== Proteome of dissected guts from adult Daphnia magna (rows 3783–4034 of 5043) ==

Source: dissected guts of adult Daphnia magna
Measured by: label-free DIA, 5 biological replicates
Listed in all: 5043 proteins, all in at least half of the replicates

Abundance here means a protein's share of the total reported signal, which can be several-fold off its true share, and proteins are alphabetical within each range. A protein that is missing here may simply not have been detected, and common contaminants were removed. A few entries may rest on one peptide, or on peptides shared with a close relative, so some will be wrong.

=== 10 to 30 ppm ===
{"symbol": "APZ42_000083", "description": "Replication factor C subunit 4"}
{"symbol": "APZ42_001516", "description": "Uncharacterized protein"}
{"symbol": "APZ42_011863", "description": "Lymphokine-activated killer T-cell-originated protein kinase"}
{"symbol": "APZ42_012361", "description": "Forkhead box protein K2"}
{"symbol": "APZ42_014914", "description": "Activating signal cointegrator 1 complex subunit"}
{"symbol": "APZ42_014949", "description": "FIP1-like 1 protein"}
{"symbol": "APZ42_015860", "description": "Cytochrome c oxidase assembly protein"}
{"symbol": "APZ42_016315", "description": "Putative Transmembrane protein 209"}
{"symbol": "APZ42_016953", "description": "Putative Nucleoporin NDC1"}
{"symbol": "APZ42_017142", "description": "Serine protease 57"}
{"symbol": "APZ42_017810", "description": "Putative Cyclin-L1"}
{"symbol": "APZ42_019019", "description": "Cytoplasmic protein NCK1"}
{"symbol": "APZ42_019239", "description": "Serologically defined colon cancer antigen"}
{"symbol": "APZ42_019486", "description": "Midasin"}
{"symbol": "APZ42_019783", "description": "Protein-lysine N-methyltransferase APZ42_019783"}
{"symbol": "APZ42_020749", "description": "ADP-ribosylation factor 5-like protein"}
{"symbol": "APZ42_021733", "description": "Angiotensin-converting enzyme"}
{"symbol": "APZ42_022072", "description": "33 kDa inner dynein arm light chain, axonemal"}
{"symbol": "APZ42_022105", "description": "Protein kinase C"}
{"symbol": "APZ42_022990", "description": "CAAT box DNA-binding protein subunit B"}
{"symbol": "APZ42_023756", "description": "Putative Cytoplasmic tRNA 2-thiolation protein 1"}
{"symbol": "APZ42_024017", "description": "ASD2 domain-containing protein"}
{"symbol": "APZ42_024559", "description": "ATP synthase mitochondrial F1 complex assembly factor"}
{"symbol": "APZ42_026666", "description": "Putative Zinc finger BED domain-containing protein 4"}
{"symbol": "APZ42_028581", "description": "DUF4764 domain-containing protein"}
{"symbol": "APZ42_031646", "description": "F-box/LRR-repeat protein"}
{"symbol": "APZ42_032374", "description": "Pleckstrin domain-containing family F member 2"}
{"symbol": "APZ42_032518", "description": "Sodium/potassium/calcium exchanger 6"}
{"symbol": "APZ42_032704", "description": "39S ribosomal protein L28, mitochondrial"}
{"symbol": "APZ42_033089", "description": "Dymeclin"}
{"symbol": "APZ42_034175", "description": "28S ribosomal protein S33, mitochondrial"}
{"symbol": "EOG090X05X4", "description": "EOG090X05X4"}
{"symbol": "EOG090X07BN", "description": "N-terminal methionine N(alpha)-acetyltransferase NatC"}
{"symbol": "EOG090X0G3U", "description": "Splicing factor YJU2"}

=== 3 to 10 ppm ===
{"symbol": "APZ42_001615", "protein name": "Tyrosine--tRNA ligase"}
{"symbol": "APZ42_001657", "protein name": "Groucho-like protein"}
{"symbol": "APZ42_001721", "protein name": "Uncharacterized protein"}
{"symbol": "APZ42_001738", "protein name": "Titin"}
{"symbol": "APZ42_002292", "protein name": "Uncharacterized protein"}
{"symbol": "APZ42_003058", "protein name": "Dihydropyrimidine dehydrogenase"}
{"symbol": "APZ42_003982", "protein name": "Uncharacterized protein"}
{"symbol": "APZ42_005327", "protein name": "Putative Copia protein (Gag-int-pol protein)"}
{"symbol": "APZ42_006561", "protein name": "Uncharacterized protein"}
{"symbol": "APZ42_006931", "protein name": "Uncharacterized protein"}
{"symbol": "APZ42_007478", "protein name": "Uncharacterized protein"}
{"symbol": "APZ42_008075", "protein name": "Protein kinase domain-containing protein"}
{"symbol": "APZ42_010296", "protein name": "Cleft lip and palate transmembrane protein 1 protein"}
{"symbol": "APZ42_010925", "protein name": "Mitochondrial ribosomal protein L40"}
{"symbol": "APZ42_010929", "protein name": "ANK_REP_REGION domain-containing protein"}
{"symbol": "APZ42_010950", "protein name": "Double-strand-break repair protein rad21"}
{"symbol": "APZ42_010977", "protein name": "Echinoderm microtubule-associated 4-like protein"}
{"symbol": "APZ42_011009", "protein name": "Alpha--fucosyltransferase C"}
{"symbol": "APZ42_011069", "protein name": "Serine/threonine-protein kinase receptor"}
{"symbol": "APZ42_011079", "protein name": "Histone H3 type"}
{"symbol": "APZ42_011356", "protein name": "39S ribosomal protein L13, mitochondrial"}
{"symbol": "APZ42_011381", "protein name": "Ras-related protein Rab-32"}
{"symbol": "APZ42_011465", "protein name": "AN1-type Zinc finger protein 5"}
{"symbol": "APZ42_011546", "protein name": "Putative ATP-dependent RNA helicase DHX30"}
{"symbol": "APZ42_011572", "protein name": "Large ribosomal subunit protein mL38"}
{"symbol": "APZ42_011804", "protein name": "WD repeat domain phosphoinositide-interacting protein"}
{"symbol": "APZ42_011812", "protein name": "Activating signal cointegrator 1 complex subunit"}
{"symbol": "APZ42_011819", "protein name": "Non-specific serine/threonine protein kinase"}
{"symbol": "APZ42_011963", "protein name": "Putative Xanthine dehydrogenase"}
{"symbol": "APZ42_012017", "protein name": "Glutathione peroxidase"}
{"symbol": "APZ42_012139", "protein name": "Putative NFX1-type zinc finger-containing protein 1"}
{"symbol": "APZ42_012149", "protein name": "Alpha-L-fucosidase"}
{"symbol": "APZ42_012234", "protein name": "Cystine/glutamate transporter"}
{"symbol": "APZ42_012237", "protein name": "WD40 repeat-containing protein SMU1"}
{"symbol": "APZ42_012473", "protein name": "Activating signal cointegrator"}
{"symbol": "APZ42_012485", "protein name": "Protein kinase domain-containing protein"}
{"symbol": "APZ42_012541", "protein name": "Putative Forkhead box protein K2"}
{"symbol": "APZ42_013133", "protein name": "Sodium-independent sulfate anion transporter"}
{"symbol": "APZ42_013305", "protein name": "Liprin-alpha"}
{"symbol": "APZ42_013658", "protein name": "BRCT domain-containing protein"}
{"symbol": "APZ42_013897", "protein name": "Nuclear receptor coactivator"}
{"symbol": "APZ42_014067", "protein name": "Selenocysteine-specific elongation factor"}
{"symbol": "APZ42_014292", "protein name": "WD repeat-containing protein mio"}
{"symbol": "APZ42_014309", "protein name": "Dihydrofolate reductase"}
{"symbol": "APZ42_014411", "protein name": "cAMP-dependent protein kinase type I regulatory subunit"}
{"symbol": "APZ42_014483", "protein name": "Protoporphyrinogen oxidase"}
{"symbol": "APZ42_014504", "protein name": "Transcription initiation factor TFIID subunit"}
{"symbol": "APZ42_014891", "protein name": "Chloride channel CLIC-like protein 1"}
{"symbol": "APZ42_014987", "protein name": "Protein Wnt"}
{"symbol": "APZ42_015020", "protein name": "Protein phosphatase"}
{"symbol": "APZ42_015075", "protein name": "Anion exchange protein"}
{"symbol": "APZ42_015217", "protein name": "Uncharacterized protein"}
{"symbol": "APZ42_015387", "protein name": "Ankyrin repeat domain-containing protein 13C"}
{"symbol": "APZ42_015425", "protein name": "Mpv17-like protein"}
{"symbol": "APZ42_015810", "protein name": "SH3 domain-binding 1-like protein"}
{"symbol": "APZ42_015816", "protein name": "Protein kinase domain-containing protein"}
{"symbol": "APZ42_015928", "protein name": "Putative Ribosome biogenesis protein bms1"}
{"symbol": "APZ42_016062", "protein name": "Putative wd-repeat protein"}
{"symbol": "APZ42_016104", "protein name": "Copine-7"}
{"symbol": "APZ42_016183", "protein name": "Gamma-soluble NSF attachment protein"}
{"symbol": "APZ42_016255", "protein name": "ATP-dependent DNA helicase"}
{"symbol": "APZ42_016301", "protein name": "Rab GTPase-binding effector protein 1"}
{"symbol": "APZ42_016444", "protein name": "Putative Patronin"}
{"symbol": "APZ42_016446", "protein name": "BHLH domain-containing protein"}
{"symbol": "APZ42_016467", "protein name": "CUB domain-containing protein"}
{"symbol": "APZ42_016508", "protein name": "F-box domain-containing protein"}
{"symbol": "APZ42_016624", "protein name": "Disulfide-isomerase TMX3 protein"}
{"symbol": "APZ42_016711", "protein name": "DNA excision repair ERCC-6-like protein"}
{"symbol": "APZ42_016752", "protein name": "Outer dense fiber protein 3"}
{"symbol": "APZ42_016753", "protein name": "Something that sticks-like glue"}
{"symbol": "APZ42_017336", "protein name": "Endoplasmic reticulum-Golgi intermediate compartment protein"}
{"symbol": "APZ42_017337", "protein name": "Uncharacterized protein"}
{"symbol": "APZ42_017401", "protein name": "Sidoreflexin"}
{"symbol": "APZ42_017444", "protein name": "U3 small nucleolar RNA-associated protein 6"}
{"symbol": "APZ42_017445", "protein name": "Magnesium-dependent phosphatase"}
{"symbol": "APZ42_017598", "protein name": "HEAT repeat-containing protein 5B"}
{"symbol": "APZ42_017612", "protein name": "RBR-type E3 ubiquitin transferase"}
{"symbol": "APZ42_017645", "protein name": "Lateral signaling target protein 2 homolog"}
{"symbol": "APZ42_017652", "protein name": "ANK_REP_REGION domain-containing protein"}
{"symbol": "APZ42_017797", "protein name": "Gastric triacylglycerol lipase"}
{"symbol": "APZ42_017884", "protein name": "Cell division cycle protein 123 homolog"}
{"symbol": "APZ42_017922", "protein name": "Phosphatidylinositol 4-phosphate 5-kinase type-1 beta"}
{"symbol": "APZ42_018145", "protein name": "28S ribosomal protein S5"}
{"symbol": "APZ42_018212", "protein name": "39S ribosomal protein L42, mitochondrial"}
{"symbol": "APZ42_018306", "protein name": "RNA polymerase II-associated 3-like protein"}
{"symbol": "APZ42_018314", "protein name": "Blastoderm-specific protein 25D"}
{"symbol": "APZ42_018360", "protein name": "Uridine diphosphate glucose pyrophosphatase"}
{"symbol": "APZ42_018497", "protein name": "N-alpha-acetyltransferase 38, NatC auxiliary subunit"}
{"symbol": "APZ42_018706", "protein name": "TBC1 domain family member 13"}
{"symbol": "APZ42_018810", "protein name": "Splicing factor 3B subunit 5"}
{"symbol": "APZ42_018831", "protein name": "CREB3 regulatory factor"}
{"symbol": "APZ42_018844", "protein name": "Endosome-associated-trafficking regulator 1"}
{"symbol": "APZ42_018894", "protein name": "Alpha-ketoglutarate-dependent hypophosphite dioxygenase"}
{"symbol": "APZ42_018953", "protein name": "NF-kappa-B-activating-like protein"}
{"symbol": "APZ42_019062", "protein name": "Liprin-beta-2"}
{"symbol": "APZ42_019081", "protein name": "Endonuclease"}
{"symbol": "APZ42_019321", "protein name": "Ventricular zone-expressed PH domain-containing protein"}
{"symbol": "APZ42_019381", "protein name": "HEAT repeat-containing protein"}
{"symbol": "APZ42_019395", "protein name": "Vacuolar protein sorting-associated protein 11 homolog"}
{"symbol": "APZ42_019725", "protein name": "Putative Sorbin and SH3 domain-containing protein"}
{"symbol": "APZ42_019861", "protein name": "Phosphatidylinositol-3-phosphate phosphatase"}
{"symbol": "APZ42_019878", "protein name": "Protein FAM210A"}
{"symbol": "APZ42_020420", "protein name": "DnaJ subfamily C member"}
{"symbol": "APZ42_020514", "protein name": "Synaptojanin-1"}
{"symbol": "APZ42_020561", "protein name": "Ribonucleoside-diphosphate reductase subunit M2"}
{"symbol": "APZ42_020568", "protein name": "Tyrosine-protein kinase"}
{"symbol": "APZ42_020607", "protein name": "Solute carrier family 22 member 15"}
{"symbol": "APZ42_020646", "protein name": "Myotubularin-related protein 9"}
{"symbol": "APZ42_020755", "protein name": "THO complex subunit"}
{"symbol": "APZ42_020878", "protein name": "D-aminoacyl-tRNA deacylase"}
{"symbol": "APZ42_020991", "protein name": "Autophagy-related protein 16-1"}
{"symbol": "APZ42_021090", "protein name": "Putative Ubiquitin-protein ligase E3A"}
{"symbol": "APZ42_021212", "protein name": "Triple functional domain protein"}
{"symbol": "APZ42_021541", "protein name": "HIG1 domain family member 1C"}
{"symbol": "APZ42_021596", "protein name": "Vacuolar protein sorting-associated protein 18 homolog"}
{"symbol": "APZ42_021661", "protein name": "Membrane glycoprotein lig-1"}
{"symbol": "APZ42_022286", "protein name": "Actin-related protein"}
{"symbol": "APZ42_022515", "protein name": "G protein-coupled receptor kinase"}
{"symbol": "APZ42_022786", "protein name": "Oligosaccharyltransferase complex subunit"}
{"symbol": "APZ42_022930", "protein name": "Phosphatidylinositol 5-phosphate 4-kinase"}
{"symbol": "APZ42_022940", "protein name": "MAGE domain-containing protein"}
{"symbol": "APZ42_022994", "protein name": "Ribosomal RNA-processing protein 40"}
{"symbol": "APZ42_023314", "protein name": "Exosome complex component RRP41"}
{"symbol": "APZ42_023434", "protein name": "Dihydropyrimidine dehydrogenase"}
{"symbol": "APZ42_023437", "protein name": "Rho GTPase-activating protein 190"}
{"symbol": "APZ42_023450", "protein name": "Cat eye syndrome critical region protein"}
{"symbol": "APZ42_023532", "protein name": "Elongator complex protein"}
{"symbol": "APZ42_023584", "protein name": "DDB1-and CUL4-associated factor"}
{"symbol": "APZ42_023833", "protein name": "N-sulfoglucosamine sulfohydrolase"}
{"symbol": "APZ42_024250", "protein name": "NACHT domain-containing protein"}
{"symbol": "APZ42_024499", "protein name": "Ectonucleoside triphosphate diphosphohydrolase 2"}
{"symbol": "APZ42_024511", "protein name": "Solute carrier family 2, facilitated glucose transporter member 8"}
{"symbol": "APZ42_024627", "protein name": "rRNA-processing protein FCF1"}
{"symbol": "APZ42_024648", "protein name": "Putative Centaurin-gamma-1A"}
{"symbol": "APZ42_024911", "protein name": "Cullin-5"}
{"symbol": "APZ42_025113", "protein name": "THO complex subunit"}
{"symbol": "APZ42_025179", "protein name": "Guanylyl cyclase-activating protein 2"}
{"symbol": "APZ42_026104", "protein name": "NAD(+) kinase"}
{"symbol": "APZ42_026123", "protein name": "Alpha-ketoglutarate-dependent dioxygenase alkB"}
{"symbol": "APZ42_026183", "protein name": "HAT C-terminal dimerisation domain-containing protein"}
{"symbol": "APZ42_026237", "protein name": "Peroxin-1"}
{"symbol": "APZ42_026245", "protein name": "Urb2 domain-containing protein"}
{"symbol": "APZ42_026249", "protein name": "GNA12/13 guanine nucleotide binding protein, alpha 12/13"}
{"symbol": "APZ42_026450", "protein name": "Disks large-associated protein"}
{"symbol": "APZ42_026627", "protein name": "Cyclic pyranopterin monophosphate synthase"}
{"symbol": "APZ42_026939", "protein name": "Lactation elevated protein"}
{"symbol": "APZ42_026940", "protein name": "Aromatic-L-amino-acid decarboxylase"}
{"symbol": "APZ42_026979", "protein name": "Prkc apoptosis wt1 regulator protein"}
{"symbol": "APZ42_027004", "protein name": "RAB3GAP2_N domain-containing protein"}
{"symbol": "APZ42_027013", "protein name": "Uncharacterized protein"}
{"symbol": "APZ42_027033", "protein name": "L-threonine 3-dehydrogenase"}
{"symbol": "APZ42_027128", "protein name": "Fibronectin type III domain-containing protein 3B"}
{"symbol": "APZ42_027255", "protein name": "Peroxin 6"}
{"symbol": "APZ42_027310", "protein name": "Nocturnin"}
{"symbol": "APZ42_027373", "protein name": "tRNA-dihydrouridine(47) synthase"}
{"symbol": "APZ42_027483", "protein name": "Putative Tensin"}
{"symbol": "APZ42_027672", "protein name": "Titin"}
{"symbol": "APZ42_027710", "protein name": "Protein misato"}
{"symbol": "APZ42_027876", "protein name": "Uncharacterized protein"}
{"symbol": "APZ42_028066", "protein name": "Small subunit processome component 20"}
{"symbol": "APZ42_028067", "protein name": "FCH domain only protein 2"}
{"symbol": "APZ42_028088", "protein name": "Lipid droplet-associated hydrolase"}
{"symbol": "APZ42_028168", "protein name": "Coiled-coil domain-containing protein 22 homolog"}
{"symbol": "APZ42_028195", "protein name": "ATP-dependent helicase ATRX"}
{"symbol": "APZ42_028218", "protein name": "Uncharacterized protein"}
{"symbol": "APZ42_028349", "protein name": "REST corepressor"}
{"symbol": "APZ42_028360", "protein name": "Cell growth-regulating nucleolar protein"}
{"symbol": "APZ42_028585", "protein name": "WD repeat-containing protein 18"}
{"symbol": "APZ42_028777", "protein name": "Protein pelota homolog"}
{"symbol": "APZ42_028882", "protein name": "DNA ligase"}
{"symbol": "APZ42_029153", "protein name": "Zinc finger ZFAT-like protein"}
{"symbol": "APZ42_029213", "protein name": "N-acetylgalactosaminide beta-1,3-galactosyltransferase"}
{"symbol": "APZ42_029502", "protein name": "ABC transporter"}
{"symbol": "APZ42_029506", "protein name": "Arylsulfatase J"}
{"symbol": "APZ42_029725", "protein name": "Calbindin-32"}
{"symbol": "APZ42_029781", "protein name": "F-box domain-containing protein"}
{"symbol": "APZ42_029903", "protein name": "Ras-related protein Rab-27A"}
{"symbol": "APZ42_030476", "protein name": "Putative PRRC1 protein"}
{"symbol": "APZ42_030648", "protein name": "Putative Glutathione peroxidase"}
{"symbol": "APZ42_030749", "protein name": "RING-type E3 ubiquitin transferase"}
{"symbol": "APZ42_030843", "protein name": "Serine racemase"}
{"symbol": "APZ42_030956", "protein name": "Nucleolar protein 6"}
{"symbol": "APZ42_031298", "protein name": "Uncharacterized protein"}
{"symbol": "APZ42_031340", "protein name": "Putative RING finger protein unkempt"}
{"symbol": "APZ42_031738", "protein name": "Uncharacterized protein"}
{"symbol": "APZ42_031847", "protein name": "Uncharacterized protein"}
{"symbol": "APZ42_031910", "protein name": "Uncharacterized protein"}
{"symbol": "APZ42_031919", "protein name": "Carboxylic ester hydrolase"}
{"symbol": "APZ42_032147", "protein name": "Uncharacterized protein"}
{"symbol": "APZ42_032157", "protein name": "Chromatin accessibility complex protein 1"}
{"symbol": "APZ42_032450", "protein name": "Glucosyl/glucuronosyl transferases"}
{"symbol": "APZ42_032639", "protein name": "Fumble-like protein"}
{"symbol": "APZ42_032737", "protein name": "Breast carcinoma-amplified sequence 3"}
{"symbol": "APZ42_032751", "protein name": "Pancreatic lipase-related protein"}
{"symbol": "APZ42_032778", "protein name": "Uncharacterized protein"}
{"symbol": "APZ42_033013", "protein name": "SECA_MOTOR_DEAD domain-containing protein"}
{"symbol": "APZ42_033086", "protein name": "Sentrin-specific protease"}
{"symbol": "APZ42_033091", "protein name": "COMM domain-containing protein"}
{"symbol": "APZ42_033267", "protein name": "Asparagine--tRNA ligase"}
{"symbol": "APZ42_033470", "protein name": "Serine/threonine-protein kinase D3"}
{"symbol": "APZ42_033658", "protein name": "Serine/threonine-protein kinase RIO1"}
{"symbol": "APZ42_033706", "protein name": "Ubiquitin carboxyl-terminal hydrolase"}
{"symbol": "APZ42_033880", "protein name": "O-glucosyltransferase rumi"}
{"symbol": "APZ42_033987", "protein name": "Conserved oligomeric Golgi complex subunit 6"}
{"symbol": "APZ42_034064", "protein name": "CENP-V/GFA domain-containing protein"}
{"symbol": "APZ42_034100", "protein name": "Wiskott-Aldrich Syndrome family protein member"}
{"symbol": "APZ42_034562", "protein name": "Trafficking protein particle complex subunit"}
{"symbol": "EOG090X05RM", "protein name": "U3 small nucleolar RNA-associated protein 25 homolog"}
{"symbol": "EOG090X091L", "protein name": "EOG090X091L"}
{"symbol": "EOG090X0ASS", "protein name": "Zinc finger protein-like 1 homolog"}
{"symbol": "EOG090X0BIL", "protein name": "Splicing factor 45"}
{"symbol": "EOG090X0H15", "protein name": "Coiled-coil domain-containing protein 43"}
{"symbol": "EOG090X0HN8", "protein name": "Trafficking protein particle complex subunit 2-like protein"}
{"symbol": "EOG090X0I6M", "protein name": "28S ribosomal protein S24, mitochondrial"}
{"symbol": "EOG090X0IKX", "protein name": "Archease"}
{"symbol": "EOG090X0IZW", "protein name": "39S ribosomal protein L41, mitochondrial"}
{"symbol": "Got", "protein name": "Aspartate aminotransferase"}
{"symbol": "MED16", "protein name": "Mediator of RNA polymerase II transcription subunit 16"}